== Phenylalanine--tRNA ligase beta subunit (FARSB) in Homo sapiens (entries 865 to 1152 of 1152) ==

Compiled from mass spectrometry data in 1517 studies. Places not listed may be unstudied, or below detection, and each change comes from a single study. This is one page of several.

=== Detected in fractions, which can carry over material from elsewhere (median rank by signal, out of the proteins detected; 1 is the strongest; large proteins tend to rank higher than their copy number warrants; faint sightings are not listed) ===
- substantia nigra, neuromelanin granules | no. 68 of 1800 (1 study)
- fibroblasts, organelles (Homo sapiens with Murine respirovirus) | no. 160 of 6700 (1 study)
- HEK293F cells, sucrose cushion pellet | no. 92 of 2000 (1 study)
- fibroblasts, organelles | no. 170 of 6700 (1 study)
- HEK293T cells, gel filtration complex fractions | no. 94 of 1500 (1 study)
- Expi293F cells, extracellular vesicles | no. 140 of 2900 (1 study)
- K562 cells, NP-40-soluble fraction | no. 220 of 5400 (1 study)
- PC-3 cells, membranes | no. 240 of 4600 (1 study)
- IMR-90 cells, soluble fraction | no. 320 of 7100 (1 study)
- HEK293F cells, cytoplasm | no. 320 of 5700 (1 study)
- MIA PaCa-2 cells, membranes | no. 210 of 2300 (1 study)
- LNCaP cells, extracellular vesicles | no. 270 of 3800 (1 study)
- angular gyrus, sarkosyl-insoluble fraction | no. 410 of 7500 (1 study)
- MDA-MB-231 cells, culture medium | no. 270 of 3000 (1 study)
- HEK293 cells, soluble fraction | no. 340 of 4300 (1 study)
- iPSC-derived cortical neurons, insoluble fraction | no. 300 of 3200 (1 study)
- pancreatic cancer cell lines, culture medium | no. 350 of 4100 (1 study)
- Huh7 cells, polysomes (Homo sapiens with Zika virus) | no. 170 of 960 (1 study)
- AMO-1 cells, cell surface | no. 280 of 2400 (2 studies, 270 to 290)
- MIHA cells, extracellular vesicles | no. 240 of 1800 (1 study)
- Huh7 cells, polysomes | no. 180 of 990 (1 study)
- IMR-90 cells, insoluble fraction | no. 500 of 7300 (1 study)
- NGP cells, plasma membrane | no. 450 of 5500 (1 study)
- MHCCLM3 cells, extracellular vesicles | no. 240 of 1500 (1 study)
- SUIT-2 cells, culture medium | no. 270 of 1900 (1 study)
- angular gyrus, Sarkosyl-soluble fraction | no. 410 of 4000 (1 study)
- HCT116 cells, cytoplasm | no. 370 of 3000 (2 studies, 230 to 500)
- MHCC97L cells, extracellular vesicles | no. 260 of 1500 (1 study)
- Huh7 cells, polysomes (Homo sapiens with Poliovirus) | no. 220 of 990 (1 study)
- BLaER1 cells, chromatin | no. 500 of 4800 (1 study)
- fetal cortex cerebroids, cellular CHAPS-soluble fraction | no. 380 of 2700 (1 study)
- BEL-1 cells, cell surface | no. 350 of 2300 (1 study)
- RT4 cells, amyloid fraction | no. 260 of 1300 (1 study)
- MT-2 cells, culture medium (Homo sapiens with human T-lymphotropic virus 1) | no. 210 of 830 (1 study)
- Huh7 cells, cytoplasm | no. 560 of 5700 (1 study)
- T128 cells, cell surface | no. 400 of 2800 (1 study)
- lung cancer cell lines, culture medium | no. 490 of 4100 (1 study)
- fibroblasts, nucleus | no. 620 of 6600 (1 study)
- rhabdomyosarcoma cells, membranes | no. 520 of 4500 (1 study)
- brain microvessels, microvessels | no. 310 of 1600 (1 study)
- Huh7 cells, nucleus | no. 510 of 4200 (1 study)
- cerebral cortex, synaptoneurosomes | no. 580 of 5400 (1 study)
- PC-3 cells, extracellular vesicles | no. 470 of 3600 (1 study)
- BEAS-2B cells, nucleus | no. 480 of 3600 (1 study)
- NCI-H358 cells in decellularized lung scaffold, extracellular matrix extract (Homo sapiens with Rattus norvegicus) | no. 440 of 3000 (1 study)
- SK-BR-3 cells, membranes | no. 400 of 2500 (1 study)
- HEK293 cells, nucleus | no. 280 of 1200 (1 study)
- retina, extracellular vesicles | no. 290 of 1300 (1 study)
- fetal cortex cerebroids, insoluble extracellular matrix fraction | no. 410 of 2500 (1 study)
- breast adipose tissue, extracellular vesicles | no. 390 of 2300 (1 study)
- fibroblasts, nucleus (Homo sapiens with Murine respirovirus) | no. 680 of 6600 (1 study)
- L363 cells, cell surface | no. 460 of 3000 (1 study)
- HEK293T cells, microsomes | no. 680 of 6400 (1 study)
- PNT2 cells, membranes | no. 480 of 3000 (1 study)
- HEK293 cells, Sarkosyl-soluble fraction | no. 510 of 3300 (1 study)
- brain microvascular endothelial cells, extracellular vesicles | no. 420 of 2200 (2 studies, 410 to 420)
- primary NK cells, extracellular vesicles | no. 370 of 1700 (1 study)
- BV-173 cells, cell surface | no. 450 of 2500 (1 study)
- plasma cells, cell surface | no. 540 of 3500 (1 study)
- K562 cells, extracellular vesicles | no. 390 of 1700 (2 studies, 220 to 560)
- pancreatic cancer cell lines, cell surface | no. 560 of 3600 (1 study)
- HEK293F cells, cytosol | no. 510 of 2900 (1 study)
- colorectal cancer cell lines, culture medium | no. 610 of 4100 (1 study)
- kidney organoids, cellular fraction | no. 620 of 4100 (1 study)
- MM.1S cells, cell surface | no. 520 of 2900 (1 study)
- engineered vascular tissue, ECM-enriched extract (guanidine) | no. 860 of 7800 (1 study)
- engineered vascular tissue, soluble extract | no. 890 of 8100 (1 study)
- HEK293 cells, culture medium | no. 500 of 2500 (1 study)
- Jurkat cells, extracellular vesicles | no. 550 of 3100 (2 studies, 370 to 730)
- Jurkat cells, nucleus | no. 440 of 1900 (1 study)
- SK-N-BE(2)-C cells, plasma membrane | no. 740 of 4900 (1 study)
- NCCIT cells, membranes | no. 620 of 3400 (1 study)
- HCT116 cells, nucleus | no. 600 of 3100 (4 studies, 390 to 800)
- cancer-associated fibroblasts, culture medium | no. 690 of 4100 (1 study)
- HT-1197 cells, amyloid fraction | no. 420 of 1500 (1 study)
- HEK293T cells, FUS droplets | no. 530 of 2400 (1 study)
- retina, RIPA buffer extract | no. 740 of 4600 (1 study)
- U937 cells, culture medium | no. 510 of 2100 (1 study)
- C91/PL cells, virions (Homo sapiens with Human T-lymphotropic virus 1) | no. 500 of 2100 (1 study)
- RPMI 8226 cells, cell surface | no. 610 of 2900 (2 studies, 600 to 620)
- A549 cells, nucleus | no. 450 of 1500 (1 study)
- foreskin fibroblasts, cytoplasm | no. 890 of 5900 (1 study)
- MEG-01 cells, secretome | no. 570 of 2300 (1 study)
- KOPN-8 cells, cell surface | no. 550 of 2100 (1 study)
- retinal pigment epithelium, mitochondria-enriched fraction | no. 780 of 4100 (1 study)
- MCF7 cells, extracellular vesicles | no. 630 of 2600 (1 study)
- ARH-77 cells, cell surface | no. 620 of 2500 (1 study)
- pancreatic ductal adenocarcinoma cells, secretome | no. 690 of 3100 (1 study)
- MOLM-13 cells, mitochondria | no. 570 of 2100 (1 study)
- umbilical vein endothelial cells, mitochondria (Homo sapiens with Acinetobacter baumannii) | no. 630 of 2600 (1 study)
- spinal cord, synaptoneurosomes | no. 940 of 5500 (1 study)
- fibroblasts, cytosol | no. 980 of 6100 (1 study)
- EBV B lymphoblastoid cells, cell surface | no. 660 of 2700 (1 study)
- apoptotic bodies, extracellular vesicles | no. 600 of 2200 (1 study)
- HCT116 cells, culture medium | no. 620 of 2400 (1 study)
- naive pluripotent stem cells, chromatin | no. 950 of 5600 (1 study)
- HEK293 cells, cytosol | no. 750 of 3500 (1 study)
- BEAS-2B cells, cytoplasm | no. 780 of 3800 (1 study)
- NLF cells, plasma membrane | no. 840 of 4300 (1 study)
- NCI-H358 tumoroids, extracellular matrix extract | no. 640 of 2500 (1 study)
- HCT116 cells, membranes | no. 810 of 3800 (1 study)
- HPDE cells, culture medium | no. 580 of 2000 (1 study)
- HEK293 cells, nucleoplasm | no. 770 of 3400 (1 study)
- HBEC34-KT cells, culture medium | no. 940 of 5000 (1 study)
- MIA PaCa-2 cells, culture medium | no. 680 of 2600 (2 studies, 620 to 740)
- liver, microsomes | no. 840 of 3800 (1 study)
- virions (Human betaherpesvirus 5 with Homo sapiens) | no. 720 of 2800 (1 study)
- COLO 205 cells, extracellular vesicles | no. 630 of 2100 (1 study)
- MDA-MB-231 cells, cytosol | no. 900 of 4200 (1 study)
- fibroblasts, cytosol (Homo sapiens with Murine respirovirus) | no. 1100 of 5900 (1 study)
- HEK293F cells, microsomes | no. 830 of 3500 (1 study)
- P493-6 cells, membranes | no. 730 of 2700 (1 study)
- kidney organoids, extracellular matrix | no. 840 of 3500 (1 study)
- KG-1a cells, SMA-resistant membranes | no. 730 of 2700 (1 study)
- HEK293 cells, chromatin | no. 1000 of 4500 (1 study)
- PANC-1 cells, extracellular vesicles | no. 750 of 2500 (1 study)
- iPSC-derived cardiac fibroblast matrix, decellularized extracellular matrix | no. 1100 of 5700 (1 study)
- HNSCC cell lines, culture medium | no. 820 of 3000 (1 study)
- RS4;11 cells, cell surface | no. 770 of 2600 (1 study)
- cerebral cortex, microvessels | no. 1200 of 6100 (1 study)
- fetal cortex cerebroids, soluble ECM fraction | no. 820 of 2800 (1 study)
- virions (Zaire ebolavirus with Homo sapiens) | no. 900 of 3300 (1 study)
- KE-37 cells, centrosomes | no. 860 of 3000 (1 study)
- glioblastoma cells, mitochondria-associated membranes | no. 1400 of 7500 (1 study)
- LS1034 cells, culture medium | no. 1200 of 5700 (1 study)
- white matter, extracellular vesicles | no. 970 of 3500 (1 study)
- KBM-7 cells, chromatin | no. 940 of 3200 (1 study)
- metastatic melanoma tissue, extracellular vesicles | no. 1300 of 6000 (1 study)
- LAPC-4 cells, extracellular vesicles | no. 1300 of 5600 (1 study)
- 16HBE14o- cells, microvesicles | no. 1100 of 3800 (1 study)
- neuroblastoma xenograft, plasma membrane | no. 1200 of 4400 (1 study)
- brain white matter, myelin | no. 1200 of 4600 (1 study)
- retina, lysis buffer extract | no. 1200 of 4400 (1 study)
- vascular smooth muscle cells, extracellular vesicles | no. 1100 of 3900 (1 study)
- HEK293 cells, mitochondria | no. 1600 of 6900 (3 studies, 760 to 1800)
- 16HBE14o- cells, microvesicles (Homo sapiens with Mycobacteroides abscessus) | no. 1400 of 4500 (1 study)
- MDA-MB-231 cells, nucleus | no. 1400 of 4600 (1 study)

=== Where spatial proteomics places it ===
- nucleus (UniProt gives cytoplasm) | U2OS cells, NCI-H1975 cells, THP-1 cells
- dense cytosol | MRC-5 cells, fibroblasts
- ribosome | U2OS cells, SGBS adipocytes, CFBE41o- cells

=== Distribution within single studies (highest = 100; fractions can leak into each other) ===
- hCMEC/D3 cells crude membranes 100, hCMEC/D3 cells plasma membrane 88, HBMEC/ciB cells crude membranes 60, HBMEC/ciB cells plasma membrane 49
- induced pluripotent stem cells 100, cortical neurons 95, neural progenitor cells 25
- Caki-1 cells 100, ECRF24 cells 100, Caki-2 cells 92, ACHN cells 75, down to A-498 cells 33
- BEL-1 cells cell surface 100, KOPN-8 cells cell surface 54, EBV B lymphoblastoid cells cell surface 52, RS4;11 cells cell surface 40, down to TOM-1 cells cell surface 15
- HEL92.1.7 cells 100, KG-1 cells 85, KG-1a cells 79, HL-60 cells 77, down to PL-21 cells 26
- COR-L24 cells 100, TT cells 79, SU.86.86 cells 71, KYSE-270 cells 46
- spinal cord 100, striatum 84, cerebral cortex 83, cerebellar white matter 78, down to lateral ganglionic eminence 41
- SK-BR-3 cells membranes 100, PNT2 cells membranes 91, Caco-2 cells membranes 8
- HuH-1 cells 100, SNU-387 cells 92, HLE cells 83, HLF cells 79, down to PH5CH hepatocytes 43
- SW1990 cells 100, Panc 10.05 cells 82, MIA PaCa-2 cells 72, PANC-1 cells 54, down to AsPC-1 cells 43
- LNCaP cells 100, RKO cells 88, MCF7 cells 72, K562 cells 60, down to HEK293 cells 30
- HuH-1 cells 100, SNU-387 cells 90, HLE cells 83, Huh-6 cells 79, down to PH5CH cells 43
- PANC-1 and stellate cell co-culture 100, PANC-1 cells 92, pancreatic stellate cells 38
- reticulocytes 100, bone marrow reticulocytes 59, red blood cells 3
- fractions of HEK293T cells: whole 100, microsomes 81, REEP5-positive ER membrane vesicles 42
- fractions of HEK293T cells: whole 100, microsomes 63, SEC61b-positive ER membrane vesicles 36
- fractions of MDA-MB-231 cells: small extracellular vesicles 100, large extracellular vesicles 39, motile vesicles 34, blebbisomes 31

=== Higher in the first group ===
- PeS-9 (4 µM, 48 h) vs DMSO vehicle — human 22Rv1 prostate cancer cells — 1.6× (n=3)
- CR-1-31-B (10 nM, 36 h) vs DMSO — BRAF-inhibitor-resistant human A375R melanoma cells selected with PLX4032 — 1.6× (n=4)
- actinomycin D + nutlin-3a vs untreated — human A549 lung carcinoma cells (lysate) — 1.6× (n=3)
- EBV infection (14 days) vs uninfected — primary B cells isolated from human peripheral blood and cultured — 1.3× (n=3)
- SARS-CoV-2 infection (24 h) vs mock — human Calu-3 cells — 1.6× (n=3)
- day 70 vs day 0 of differentiation — human cerebral organoids derived from stem cells — 1.3× (n=4)
- day 120 vs day 0 of differentiation — human cerebral organoids derived from stem cells — 1.5× (n=4)
- neurons vs neural progenitor cells — cortical neurons differentiated from human induced pluripotent stem cells vs neural progenitor cells differentiated from human induced pluripotent stem cells — 3.4× (n=6)
- cortical organoids (IDMA medium) vs undifferentiated iPSCs — 10-week cortical organoids differentiated from human induced pluripotent stem cells vs human induced pluripotent stem cells (UCLiOO017-A-1 line) — 2.8× (n=3)
- cortical organoids (BrainPhys medium) vs undifferentiated iPSCs — 10-week cortical organoids differentiated from human induced pluripotent stem cells vs human induced pluripotent stem cells (UCLiOO017-A-1 line) — 2× (n=3)
- V8 protease (24 h) vs vehicle control — culture medium of human HaCaT keratinocytes — 2.9× (n=5)
- MG132 vs DMSO in cysteine-free medium — human HEK293T cells — 1.9× (n=4)
- MARCHF6 knockout vs non-targeting control — human HEK293T cells — 1.3× (n=3)
- 25 µM mitragynine (24 h) vs DMSO vehicle — human HT-29 colorectal adenocarcinoma cells — 1.5× (n=5)
- 5 uM alpha-amanitin (24 h) vs DMSO control — secretome (conditioned medium) of human Huh-7 cells — 1.5× (n=2)
- Zika virus infection vs mock, in empty-vector control cells — human Huh7.5 hepatoma cells transduced with lentivirus — 2.2× (n=4)
- dengue virus 2 infection vs mock, in empty-vector control cells — human Huh7.5 hepatoma cells transduced with lentivirus — 2.2× (n=5)
- day 40 neurons vs undifferentiated iPSCs — human iPSC-derived NGN2-induced glial-free excitatory neurons (igNeurons) differentiated from iPSCs — 1.6× (n=3)
- JC polyomavirus infection (day 14) vs mock infection — small extracellular vesicles from the supernatant of human iPSC-derived astrocytes — 1.7× (n=4)
- JC polyomavirus infection (day 21) vs mock infection — small extracellular vesicles from the supernatant of human iPSC-derived astrocytes — 2.2× (n=4)
- JC polyomavirus infection (day 28) vs mock infection — small extracellular vesicles from the supernatant of human iPSC-derived astrocytes — 2.3× (n=4)
- hepatocellular carcinoma tumor vs adjacent non-tumor tissue — liver tissue from patients with hepatocellular carcinoma — 1.8× (n=124)
- hepatocellular carcinoma tumor vs matched adjacent non-tumor tissue — liver tissue of hepatocellular carcinoma patients — 1.6× (n=8)
- radioresistant vs parental (radiosensitive) — human MDA-MB-231 triple-negative breast cancer cells — 1.8× (n=3)
- 100 nM crenolanib vs DMSO control — extracellular vesicles secreted by human MOLM-14 acute myeloid leukemia cells — 1.3× (n=3)
- hypoxia (1% O2, 24 h) vs normoxia (20% O2, 24 h) — primary proximal tubular epithelial cells cultured from human kidney — 1.3× (n=3)
- ZNF217 knockout vs wild type — human RC-K8 lymphoma cell clones — 1.4× (n=4)
- synovial sarcoma vs undifferentiated pleomorphic sarcoma — formalin-fixed paraffin-embedded soft tissue sarcoma tumours from patients — 1.7× (n=8)
- periprosthetic joint infection vs non-infectious arthroplasty failure — sonicate fluid from arthroplasty components removed at revision surgery from people — 1.9× (n=24)
- TNF plus cycloheximide (4 h) vs before treatment — culture supernatant of human THP-1 cells — quantified only in 4 h (n=4)
- TNF plus cycloheximide (24 h) vs before treatment — culture supernatant of human THP-1 cells — quantified only in 24 h (n=4)

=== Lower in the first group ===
- gemcitabine (20 nM, 24 h) vs untreated — human A375 melanoma cells — 1.5× (n=3)
- Alzheimer's disease vs age-matched controls — angular gyrus of human brain, sarkosyl-insoluble fraction — 1.8× (n=44)
- osteogenic induction for 14 days vs growth medium (day 0), mock control cells — human ASC/TERT1 adipose-derived mesenchymal stem cells carrying an empty vector — 1.5× (n=3)
- HIV-1 and SARS-CoV-2 co-infection vs mock — primary human brain astrocytes cultured from healthy cortical tissue — 1.4× (n=3)
- 24 h after induction vs uninduced, both DMSO vehicle — chromatin fraction of human BLaER1 cells — 1.5× (n=3)
- bone marrow (immature) reticulocytes vs circulating reticulocytes — human bone marrow reticulocytes vs human circulating reticulocytes isolated from peripheral blood — 1.7× (n=4)
- c9+FTLD-TDP vs healthy control — brain tissue from human donors — 1.8× (n=10)
- STM METTL3 inhibitor vs DMSO — cultured human cells — 1.7× (n=4)
- Barrett's esophagus vs normal esophagus — esophageal biopsies from humans — 3.3× (n=5)
- neoplastic parenchyma vs histologically healthy acinar parenchyma — microdissected parenchymal regions of pancreas from pancreatic ductal adenocarcinoma patients — 1.5× (n=9)
- Alzheimer's disease (Braak 4-6) vs non-demented controls (Braak 0-3) — frontal cortex tissue homogenates from human donors — 1.7× (n=30)
- cerebral amyloid angiopathy vs non-demented controls (Braak 0-3) — frontal cortex tissue homogenates from human donors — 2.5× (n=5)
- Httex1 72Q vs Httex1 16Q — urea-soluble insoluble fraction of human HEK293 cells transfected with huntingtin exon 1 constructs — 1.9× (n=3)
- chronic heat stress 39 °C for 4 days vs 37 °C, wild type — human HEK293T cells — 1.5× (n=3)
- cPDS vs untreated — human HEK293T cells — 1.5× (n=5)
- day 12 of hepatogenic differentiation vs day 0 undifferentiated — human induced pluripotent stem cells undergoing hepatogenic differentiation — 2.5× (n=4)
- day 12 of HC3X differentiation vs day 0 undifferentiated — human induced pluripotent stem cells undergoing hepatogenic differentiation — 3.4× (n=4)
- day 20 of HC3X differentiation vs day 0 undifferentiated — human induced pluripotent stem cells undergoing hepatogenic differentiation — 3.8× (n=4)
- MG132 (from 2 h after infection) vs no MG132, in vaccinia virus infection at 12 h — human HFFF-TERT fibroblasts — 1.3× (n=3)
- poliovirus (3 h) vs mock — polysomes isolated from human Huh7 cells — 7.5× (n=3)
- poliovirus (4 h) vs mock — polysomes isolated from human Huh7 cells — 5.9× (n=3)
- induced hepatocytes vs iPSCs, both control — induced hepatocytes differentiated from human iPSCs in culture vs human induced pluripotent stem cells — 2.1× (n=5)
- day 10 vs day 0 of neuronal differentiation — H9 human embryonic stem cells differentiating into induced neurons by NGN2 induction — 1.3× (n=2)
- day 7 of neuronal differentiation vs undifferentiated iPSCs — human KOLF2.1J iPSCs differentiated into neurons in culture — 1.7× (n=5)
- day 5 vs day 3 of doxycycline-induced NGN3 differentiation — human NGN3-inducible iPSC-derived neurons (NGN3m line) differentiated in culture — 1.7× (n=3)
- day 4 of differentiation vs day 0 iPSCs — human Ff-I01 iPSCs differentiated into hepatocyte-like cells in 2D culture — 1.6× (n=2)
- day 7 of differentiation vs day 0 iPSCs — human Ff-I01 iPSCs differentiated into hepatocyte-like cells in 2D culture — 3.2× (n=3)
- day 9 of differentiation vs day 0 iPSCs — human Ff-I01 iPSCs differentiated into hepatocyte-like cells in 2D culture — 2.9× (n=3)
- day 11 of differentiation vs day 0 iPSCs — human Ff-I01 iPSCs differentiated into hepatocyte-like cells in 2D culture — 2.9× (n=3); this study has 3 more such comparisons
- chronic BRAF-inhibitor resistant vs parental, both DMSO-treated — human K029A melanoma cells — 1.5× (n=3)
- day 15 of differentiation vs day 0, wild type — human LUHMES cells differentiated towards neurons in culture — 1.5× (n=3)
- MDA-MB-231 triple-negative breast cancer cells vs non-tumorigenic MCF-10A cells — human MDA-MB-231 breast cancer cells vs human MCF-10A breast epithelial cells — 1.9× (n=9)
- neural progenitor cells vs pluripotent stem cells — neural progenitor cells differentiated from human induced pluripotent stem cells vs human induced pluripotent stem cells — 3.4× (n=6)
- acinar cell carcinoma vs normal — formalin-fixed paraffin-embedded pancreas tissue from people — 1.6× (n=9)
- pancreatoblastoma vs normal — formalin-fixed paraffin-embedded pancreas tissue from people — 2× (n=9)
- pancreatic ductal adenocarcinoma vs normal — formalin-fixed paraffin-embedded pancreas tissue from people — 2.1× (n=9)
- erythrocytes vs circulating reticulocytes — human erythrocytes isolated from peripheral blood vs human circulating reticulocytes isolated from peripheral blood — 29× (n=4)
- day 8 vs day 0 of neuronal induction, 2D culture — human ReNcell neural stem cells differentiated into neurons — 1.6× (n=2)
- oxaliplatin vs untreated, both with OGT knockdown — human SW620 colorectal cancer cells — 2.2× (n=3)
- U266 EVs vs MM.1s EVs — extracellular vesicles from human U266 multiple myeloma cells vs extracellular vesicles from human MM.1s multiple myeloma cells — 1.6× (n=3)

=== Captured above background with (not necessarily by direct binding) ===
- FLAG-AK2 pull-down vs empty vector pull-down, both SDA crosslinked in cells — anti-FLAG pull-downs from human 293 cells transfected with FLAG-AK2 vs anti-FLAG pull-downs from human 293 cells transfected with empty vector — 2.5× (n=3)
- Nsp1 pull-down vs control pull-down — affinity purifications from human cells expressing SARS-CoV-2 Nsp1 — 28× (n=3)
- anti-p110alpha pull-down vs IgG control — immunoprecipitates from human EFE184 endometrial cancer cells — quantified only in p110alpha IP (n=3)
- UXT BioID vs EGFP BioID, with FBS — streptavidin pull-downs of BioID-labelled proteins from human Flp-In T-REx 293 cells — 2.1× (n=3)
- UXT BioID vs EGFP BioID, starvation — streptavidin pull-downs of BioID-labelled proteins from human Flp-In T-REx 293 cells — 2.2× (n=3)
- RNA1.2 sense probe vs antisense probe — lncRNA RAP-MS pull-downs from human foreskin fibroblasts lytically infected with HCMV Toledo — quantified only in RNA1.2 sense (n=2)
- wild-type FUBI-eS30-StHA pull-down vs HASt-GFP pull-down — StrepTactin pull-downs from human HEK293 Flp-In T-REx cells — 24× (n=3)
- G73,74A FUBI-eS30-StHA pull-down vs HASt-GFP pull-down — StrepTactin pull-downs from human HEK293 Flp-In T-REx cells — 20× (n=3)
- G74V FUBI-eS30-StHA pull-down vs HASt-GFP pull-down — StrepTactin pull-downs from human HEK293 Flp-In T-REx cells — 21× (n=3)
- MICU1-BioID2 with biotin vs BioID2 alone with biotin — streptavidin pull-downs of biotinylated proteins from MICU1-knockout human HEK293 cells expressing MICU1-BioID2 vs streptavidin pull-downs of biotinylated proteins from MICU1-knockout human HEK293 cells expressing BioID2 alone — 2.6× (n=2)
- alkyne probe ABP865 pull-down vs DMSO — streptavidin pull-downs of probe-labelled HEK293 cell lysate — 2.3× (n=3)
- AMP-Rlig1 pull-down vs bead control, unstressed cells — pull-downs with recombinant AMP-Rlig1 from lysates of human HEK293 Rlig1-knockout cells vs pull-downs with beads alone from lysates of human HEK293 Rlig1-knockout cells — 38× (n=3)
- K57A-Rlig1 pull-down vs bead control, unstressed cells — pull-downs with recombinant K57A-Rlig1 from lysates of human HEK293 Rlig1-knockout cells vs pull-downs with beads alone from lysates of human HEK293 Rlig1-knockout cells — 6.4× (n=3)
- AMP-Rlig1 pull-down vs bead control, menadione-treated cells — pull-downs with recombinant AMP-Rlig1 from lysates of human HEK293 Rlig1-knockout cells vs pull-downs with beads alone from lysates of human HEK293 Rlig1-knockout cells — 3.7× (n=3)
- BmTyr with Cu labeling vs untransfected — human HEK293T cells, nucleus proximity-labeling samples — quantified only in BmTyr Cu (n=3)
- FLAG-SCRIB pull-down vs control pull-down — anti-FLAG pull-downs from human HEK293T cells — 56× (n=9)
- StrepII-GIGYF2 pull-down vs mock transfection beads — StrepII pull-downs from human HEK293T cells — 5.1× (n=3)
- StrepII-GIGYF2 pull-down from spliceostatin A-treated cells vs mock transfection beads — StrepII pull-downs from human HEK293T cells — 8.1× (n=3)
- AIFM1-HA pull-down vs mock — anti-HA pull-downs from human HEK293T AIFM1 knockout cells — quantified only in AIFM1-HA (n=4)
- AKAP2 pull-down vs empty vector pull-down — Strep-Tactin pull-downs from human HEK293T cells — 2.4× (n=3)
- BBS6-GFP pull-down vs GFP alone — anti-GFP pull-downs from human HEK293T cells transfected with GFP constructs — quantified only in BBS6 bait (n=4)
- PRICKLE2 miniTurboID vs miniTurboID alone — streptavidin pull-downs of biotinylated proteins from human HEK293 T-REx cells expressing miniTurboID-V5 — 3.6× (n=5)
- EVI1 pull-down vs IgG control — anti-EVI1 RIME pull-downs from human HNT34 cells — 8.2× (n=2)
- FLAG-Tau V337M pull-down vs no-tag control — anti-FLAG pull-downs from human iPSC-derived neurons — 2.1× (n=8)
- DDR1 pY484 phosphopeptide pull-down vs blocked beads — pull-downs from a mixed lysate of human Jurkat, MCF-7, MV4-11 and SK-N-BE2 cells — 3.1× (n=14, technical repeats)
- STAT1-TurboID vs TurboID-GFP, no IFN-α2 — streptavidin pull-downs of biotinylated proteins from human MRC-5/hTERT lung fibroblasts expressing TurboID fusions — 3.4× (n=3)
- TMEM9B-AS1 RNA pull-down vs negative control RNA pull-down — RNA pull-downs from differentiated primary human skeletal muscle myotubes — 11× (n=3)

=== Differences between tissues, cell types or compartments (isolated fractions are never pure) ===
- late vs early endosomes, infected without amphotericin B — Homo sapiens A549 cells — 1.8× lower (n=3)
- immune-enriched vs tumor-enriched cellular neighborhood — archival FFPE triple-negative breast cancer tissue, laser-microdissected cellular neighborhoods — 1.7× lower (n=4)
- nucleus vs cytosol, resting cells — Homo sapiens CD4+ T cells — 4.2× lower (n=3)
- membrane/organelle fraction vs cytosol, resting cells — Homo sapiens CD4+ T cells — 3.1× lower (n=3)
- supermeres vs extracellular vesicle pellet, 2D culture — conditioned medium of human DiFi colorectal cancer cells — 8.9× lower (n=3)
- exomeres vs extracellular vesicle pellet, 3D culture — conditioned medium of human DiFi colorectal cancer cells — 5.5× lower (n=3)
- supermeres vs extracellular vesicle pellet, 3D culture — conditioned medium of human DiFi colorectal cancer cells — quantified only in EV pellet 3D (n=3)
- fibroblastic foci vs IPF alveoli — laser-capture microdissected formalin-fixed lung tissue from humans — 6.5× higher (n=12)
- nuclear vs cytoplasmic fraction, mock-infected — Homo sapiens foreskin fibroblasts — 4.6× lower (n=3)
- tumor cell regions vs cancer-associated fibroblast regions — Homo sapiens — 1.9× higher (n=3)
- HBMEC/ciB vs hCMEC/D3 plasma membrane — Homo sapiens plasma membrane — 1.7× lower (n=3)
- nuclear fraction vs cytoplasmic fraction — Homo sapiens HEK293F cells — 7.3× lower (n=4)
- microsomes vs cell lysate — human HEK293T cells expressing cleavable epitope-tagged SEC61b — 1.6× lower (n=3)
- HepG2 cells vs PH5CH hepatocytes — Homo sapiens — 1.7× higher (n=3)
- HLE cells vs PH5CH hepatocytes — Homo sapiens — 1.9× higher (n=3)
- neurites vs somata, wild-type ZNF804A — Homo sapiens iPSC-derived cortical neurons — 1.5× lower (n=5)
- 100,000 g pellet vs 10,000 g pellet — extracellular vesicles from conditioned medium of human Jurkat cells — 1.6× lower (n=3)
- MoVes vs small EVs — extracellular vesicles from human MDA-MB-231 breast cancer cells — 2.9× lower (n=3)
- monocytes vs CD8+ T cells — Homo sapiens — 1.8× lower (n=4)
- nucleus vs whole cell input — human neural stem cells — 1.6× lower (n=4)
- nucleus vs cytosol — human neural stem cells — 1.8× lower (n=4)
- hSYN1::dTomato+ neurons vs SOX2::EGFP+ progenitors at day 40 — Homo sapiens — 1.5× higher (n=3)
- hSYN1::dTomato+ neurons vs SOX2::EGFP+ progenitors at day 60 — Homo sapiens — 1.6× higher (n=3)
- hSYN1::dTomato+ neurons vs SOX2::EGFP+ progenitors at day 90 — Homo sapiens — 1.4× higher (n=3)
- hSYN1::dTomato+ neurons vs SOX2::EGFP+ progenitors at day 120 — Homo sapiens — 1.3× higher (n=3)
- stroma vs tumor epithelium — Homo sapiens — 1.7× lower (n=15)
- PC3 vs 22RV1 cells, both vehicle controls in full medium — Homo sapiens — 2.4× higher (n=2)
- small extracellular vesicles vs cell lysate — human SW480 colorectal cancer cells — 11× lower (n=3)
- large extracellular vesicles vs cell lysate — human SW480 colorectal cancer cells — 8.7× lower (n=3)
- large extracellular vesicles vs cell lysate — human SW620 colorectal cancer cells — 5.6× lower (n=3)
- white matter vs cortex in control brain — laser-microdissected formalin-fixed post-mortem human brain tissue — 3.8× lower (n=3)

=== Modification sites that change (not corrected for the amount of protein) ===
- K88 acetylation (Q9NSD9): HDAC3 knockout with catalytically inactive HDAC3 vs wild type — human HAP1 cells — 1.4× lower (n=3)
- K92 acetylation (Q9NSD9): HDAC3 knockout with catalytically inactive HDAC3 vs wild type — human HAP1 cells — 1.4× lower (n=3)